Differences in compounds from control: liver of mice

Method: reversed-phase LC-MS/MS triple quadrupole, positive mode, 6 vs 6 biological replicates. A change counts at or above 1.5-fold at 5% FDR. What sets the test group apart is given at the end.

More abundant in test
Aminoadipic acid: 7.7×, 6/6 agree, q=0.0005; Cytidine: 4.2×, 6/6 agree, q=0.003; Histamine: 2.7×, 6/6 agree, q=0.003; Cytosine: 2.7×, 6/6 agree, q=0.003; GABA: 2.1×, 5/6 agree, q=0.01; CMP: 1.9×, 6/6 agree, q=0.001; Deoxycytidine: 1.8×, 6/6 agree, q=0.007; Adenylosuccinic acid: 1.5×, 6/6 agree, q=0.003; Sphinganine: 1.5×, 5/6 agree, q=0.03.

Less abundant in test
Dephospho-CoA: 4.2×, 6/6 agree, q=0.004; 3-Guanidinopropionic acid: 2.9×, 6/6 agree, q=0.003; Thiamine: 2.7×, 6/6 agree, q=0.01; Taurine: 2.6×, 6/6 agree, q=0.008; S-Adenosylhomocysteine: 2.5×, 6/6 agree, q=0.001; N-Acetylglutamine: 2.1×, 6/6 agree, q=0.01; Ascorbic acid: 2×, 6/6 agree, q=0.01; CAR 6:0: 1.8×, 6/6 agree, q=0.02; Lysine: 1.6×, 6/6 agree, q=0.03; 2'-Deoxyadenosine: 1.6×, 6/6 agree, q=0.004.
Glutamine: 1.5×, 6/6 agree, q=0.02.

The two groups: acute 1% CCl4 vs olive oil control. Carbon tetrachloride (CCl4) is activated in the liver by cytochrome P450 2E1 to a free radical that causes acute hepatocyte injury. Mice received olive oil injections three times a week for nearly four weeks, and a single intraperitoneal dose of 1% CCl4 (10 mL/kg) replaced the twelfth injection. Controls received olive oil throughout, and livers were taken 24 hours later for targeted positive-mode LC-MS/MS.

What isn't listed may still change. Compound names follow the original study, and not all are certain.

Aminoadipic acid, an intermediate of lysine breakdown, rises almost 8-fold while lysine itself is lower. Dephospho-CoA falls about 4-fold. One treated liver looked much like the controls, suggesting that this mouse responded little to the low dose.